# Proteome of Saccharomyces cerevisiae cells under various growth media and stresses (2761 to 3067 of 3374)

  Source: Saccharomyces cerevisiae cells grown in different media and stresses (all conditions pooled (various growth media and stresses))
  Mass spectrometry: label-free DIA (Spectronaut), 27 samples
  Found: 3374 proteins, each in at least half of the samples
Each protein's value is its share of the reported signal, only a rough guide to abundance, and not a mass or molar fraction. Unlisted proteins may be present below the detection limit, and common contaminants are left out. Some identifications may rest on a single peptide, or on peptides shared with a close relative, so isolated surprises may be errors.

FBP26: 15 ppm; JNM1: 15 ppm, found in 16 of 27; TIP41: 15 ppm, found in 26 of 27; LDO45: 15 ppm; ERV1: 15 ppm, found in 26 of 27; NAB6: 15 ppm; SCO2: 15 ppm, found in 19 of 27; YVC1: 15 ppm; BOS1: 15 ppm; GNT1: 15 ppm; RQT4: 15 ppm; RNY1: 15 ppm, found in 24 of 27; TDA1: 15 ppm; SMC1: 15 ppm; PAH1: 15 ppm, found in 24 of 27; SIR3: 15 ppm, found in 25 of 27; PSY2: 15 ppm; MED8: 15 ppm; MMT2: 15 ppm, found in 18 of 27; YTA7: 15 ppm; MON2: 15 ppm; YGL185C: 15 ppm; VTS1: 15 ppm; BDP1: 15 ppm, found in 26 of 27; PRP28: 15 ppm, found in 25 of 27; MRPL6: 15 ppm; ECM25: 15 ppm; YAT1: 15 ppm, found in 18 of 27.
SAT4: 15 ppm; PAM1: 15 ppm; GEP4: 15 ppm; UBX2: 15 ppm; RIO1: 15 ppm; MHP1: 15 ppm; SLG1: 15 ppm; PGC1: 15 ppm; VTC5: 15 ppm; DUG2: 15 ppm; FIS1: 15 ppm; RFC5: 15 ppm; YSH1: 15 ppm; SRC1: 15 ppm; POL12: 15 ppm; PAN2: 15 ppm; YDC1: 15 ppm; YLR108C: 15 ppm, found in 23 of 27; IRR1: 15 ppm; YAK1: 15 ppm, found in 26 of 27; RPC53: 15 ppm; AIR2: 15 ppm, found in 22 of 27; SKY1: 15 ppm; OCA6: 15 ppm, found in 26 of 27; GEA1: 15 ppm, found in 26 of 27; SHO1: 15 ppm; MPM1: 15 ppm; UFD4: 14 ppm.
IMO32: 14 ppm; MMT1: 14 ppm, found in 18 of 27; APA2: 14 ppm, found in 26 of 27; MTF1: 14 ppm, found in 23 of 27; NGG1: 14 ppm; UTR1: 14 ppm; MET12: 14 ppm; GDH2: 14 ppm; PRP45: 14 ppm, found in 22 of 27; YCR043C: 14 ppm, found in 25 of 27; SDA1: 14 ppm; GLE2: 14 ppm; SMD3: 14 ppm; PAI3: 14 ppm, found in 17 of 27; RGD2: 14 ppm; TUB4: 14 ppm; GEF1: 14 ppm; FMP16: 14 ppm, found in 17 of 27; GAL11: 14 ppm; TLG2: 14 ppm; AVL9: 14 ppm; BUD3: 14 ppm; SAC7: 14 ppm, found in 26 of 27; IVY1: 14 ppm; YIH1: 14 ppm; GTB1: 14 ppm; RSM7: 14 ppm, found in 23 of 27; PHO4: 14 ppm, found in 25 of 27.
MRPS35: 14 ppm, found in 21 of 27; MSF1: 14 ppm, found in 15 of 27; MRPL15: 14 ppm; CHS3: 14 ppm; KAP114: 14 ppm; YFR006W: 14 ppm; HEL2: 14 ppm; PRP40: 14 ppm, found in 23 of 27; RER2: 14 ppm, found in 21 of 27; COX20: 14 ppm; MRM1: 14 ppm, found in 18 of 27; OCA2: 14 ppm, found in 25 of 27; MAK3: 14 ppm, found in 23 of 27; CAF40: 14 ppm; MRPL24: 14 ppm, found in 22 of 27; PPZ1: 14 ppm; COX13: 14 ppm, found in 22 of 27; SAM50: 14 ppm; POL1: 14 ppm; RTC5: 14 ppm, found in 23 of 27; SMC2: 14 ppm, found in 24 of 27; YGL114W: 14 ppm; VPS13: 14 ppm; VPS9: 14 ppm, found in 24 of 27; YCS4: 14 ppm; IOC3: 14 ppm; MPP6: 14 ppm, found in 18 of 27; PFF1: 14 ppm.
VHS3: 14 ppm, found in 24 of 27; MRP10: 14 ppm, found in 15 of 27; POP6: 14 ppm, found in 23 of 27; RCR2: 14 ppm, found in 15 of 27; MED4: 14 ppm, found in 20 of 27; CMC1: 14 ppm; TNA1: 14 ppm, found in 20 of 27; SWD2: 14 ppm; RAD5: 14 ppm, found in 18 of 27; IES1: 14 ppm; RLF2: 14 ppm; DCR2: 14 ppm, found in 23 of 27; SLH1: 14 ppm; GYP7: 14 ppm, found in 26 of 27; SLM4: 14 ppm; GSY1: 14 ppm, found in 26 of 27; ABF1: 14 ppm; SRB6: 14 ppm, found in 26 of 27; AXL2: 13 ppm, found in 24 of 27; ALG13: 13 ppm; YMR102C: 13 ppm; BOL3: 13 ppm; PTC4: 13 ppm, found in 25 of 27; CAB5: 13 ppm; TGL3: 13 ppm, found in 18 of 27; KAP120: 13 ppm; CEM1: 13 ppm, found in 24 of 27; HST2: 13 ppm.
PPZ2: 13 ppm; KCS1: 13 ppm; IRC5: 13 ppm, found in 25 of 27; SWA2: 13 ppm; XDJ1: 13 ppm; PSD1: 13 ppm, found in 25 of 27; GLG2: 13 ppm; DBP7: 13 ppm; DSD1: 13 ppm; PFS2: 13 ppm, found in 26 of 27; YIF1: 13 ppm; MCM6: 13 ppm; RTG3: 13 ppm, found in 24 of 27; RBS1: 13 ppm, found in 25 of 27; KIN2: 13 ppm, found in 26 of 27; YHR022C: 13 ppm, found in 15 of 27; UIP3: 13 ppm, found in 21 of 27; PET123: 13 ppm; TLG1: 13 ppm, found in 26 of 27; RRP42: 13 ppm, found in 25 of 27; ATF1: 13 ppm; CIA1: 13 ppm; BNI1: 13 ppm; TRL1: 13 ppm; MRP17: 13 ppm, found in 26 of 27; NOP19: 13 ppm; SRB7: 13 ppm; COQ1: 13 ppm.
KRE5: 13 ppm; YDR381C-A: 13 ppm, found in 23 of 27; ARF3: 13 ppm, found in 26 of 27; PHO90: 13 ppm, found in 26 of 27; PEX1: 13 ppm, found in 26 of 27; RAM1: 13 ppm, found in 24 of 27; COX23: 13 ppm, found in 22 of 27; HSL7: 13 ppm; PTP1: 13 ppm, found in 24 of 27; PTC1: 13 ppm, found in 21 of 27; GRS2: 13 ppm, found in 21 of 27; COG2: 13 ppm; TOS7: 13 ppm, found in 17 of 27; ALR1: 13 ppm; SMC4: 13 ppm; NPP1: 13 ppm, found in 24 of 27; YMC1: 13 ppm, found in 26 of 27; REV3: 13 ppm, found in 26 of 27; UBC12: 13 ppm; YAP3: 13 ppm; ACE2: 13 ppm, found in 25 of 27; RPO41: 13 ppm; NRP1: 13 ppm; BNI5: 12 ppm; DSL1: 12 ppm; AVT7: 12 ppm; SEC15: 12 ppm; SMC3: 12 ppm.
PSR1: 12 ppm; KCC4: 12 ppm; BIO2: 12 ppm, found in 25 of 27; BUD4: 12 ppm, found in 21 of 27; RPH1: 12 ppm, found in 25 of 27; AIR1: 12 ppm, found in 18 of 27; FAL1: 12 ppm; COQ10: 12 ppm, found in 19 of 27; DUG3: 12 ppm, found in 21 of 27; RAD3: 12 ppm; FCF1: 12 ppm, found in 26 of 27; RKM2: 12 ppm, found in 17 of 27; URH1: 12 ppm, found in 26 of 27; AQR1: 12 ppm, found in 20 of 27; RBA50: 12 ppm; FMS1: 12 ppm; GYL1: 12 ppm; YFR016C: 12 ppm; CTK2: 12 ppm, found in 22 of 27; SET5: 12 ppm; NCA2: 12 ppm; MDR1: 12 ppm; FUN26: 12 ppm, found in 24 of 27; UBX7: 12 ppm; YER034W: 12 ppm; THO2: 12 ppm; GCD14: 12 ppm; YAP1801: 12 ppm.
YGR237C: 12 ppm, found in 26 of 27; STE6: 12 ppm, found in 19 of 27; DOT6: 12 ppm, found in 21 of 27; CCL1: 12 ppm; BUD6: 12 ppm; CTR86: 12 ppm; CLA4: 12 ppm; CRG1: 12 ppm, found in 20 of 27; SPC42: 12 ppm; ORC5: 12 ppm, found in 23 of 27; BIK1: 12 ppm, found in 20 of 27; MAG2: 12 ppm; RGR1: 12 ppm; ATG20: 12 ppm, found in 25 of 27; PDR1: 12 ppm; CEX1: 12 ppm; GTR1: 12 ppm, found in 24 of 27; EFR3: 12 ppm; SEC2: 12 ppm; UFE1: 12 ppm, found in 15 of 27; SYN8: 12 ppm; AIM14: 12 ppm; RMD9: 12 ppm, found in 26 of 27; SKG1: 12 ppm, found in 26 of 27; COG7: 12 ppm; STP22: 12 ppm, found in 24 of 27; NPR1: 11 ppm; PMT6: 11 ppm.
BTS1: 11 ppm; MRX12: 11 ppm; RMD1: 11 ppm, found in 24 of 27; PRP8: 11 ppm; PDE2: 11 ppm, found in 26 of 27; VID30: 11 ppm; COG3: 11 ppm; MZM1: 11 ppm; RSM24: 11 ppm, found in 22 of 27; SGM1: 11 ppm; PGD1: 11 ppm, found in 24 of 27; GDT1: 11 ppm; ABZ1: 11 ppm; FRE6: 11 ppm, found in 23 of 27; MPA43: 11 ppm, found in 17 of 27; UBP8: 11 ppm; RCY1: 11 ppm; YKL023W: 11 ppm; SEC39: 11 ppm; THI20: 11 ppm, found in 24 of 27; COG4: 11 ppm; PRK1: 11 ppm; CYK3: 11 ppm, found in 19 of 27; KIN1: 11 ppm; SNA2: 11 ppm, found in 26 of 27; OSW7: 11 ppm; LAM5: 11 ppm, found in 21 of 27; TYW3: 11 ppm.
DIE2: 11 ppm, found in 21 of 27; ROD1: 11 ppm, found in 26 of 27; DPB2: 11 ppm, found in 22 of 27; TAH18: 11 ppm, found in 26 of 27; MPC2: 11 ppm, found in 20 of 27; DLS1: 11 ppm, found in 15 of 27; MED1: 11 ppm; SDH7: 11 ppm; COG6: 11 ppm; ARP6: 11 ppm; MRPL51: 11 ppm, found in 26 of 27; BSP1: 11 ppm, found in 26 of 27; SOK1: 11 ppm; HSK3: 11 ppm, found in 24 of 27; UBP13: 11 ppm; SEC6: 11 ppm, found in 26 of 27; TRS120: 11 ppm; RRP40: 11 ppm, found in 26 of 27; PFA4: 11 ppm, found in 23 of 27; MHR1: 11 ppm; FYV8: 11 ppm, found in 26 of 27; RHO2: 11 ppm; TAF1: 11 ppm; SNP1: 11 ppm, found in 24 of 27; NGL2: 11 ppm; SAP1: 11 ppm; UFO1: 11 ppm.